== PF3D7_0527900 (RNA helicase), Plasmodium falciparum ==

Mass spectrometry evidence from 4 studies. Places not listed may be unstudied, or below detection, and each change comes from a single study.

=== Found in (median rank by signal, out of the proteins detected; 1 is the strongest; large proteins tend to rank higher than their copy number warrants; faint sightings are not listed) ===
  cultured cells: rank 1200 of 3800 (2 studies, 1100 to 1300)
  gametocytes: rank 1300 of 4300 (1 study)
  cultured cells (Plasmodium falciparum with Homo sapiens): rank 1100 of 2500 (1 study)
  asexual blood stage (Plasmodium falciparum with Homo sapiens): rank 2500 of 5900 (1 study)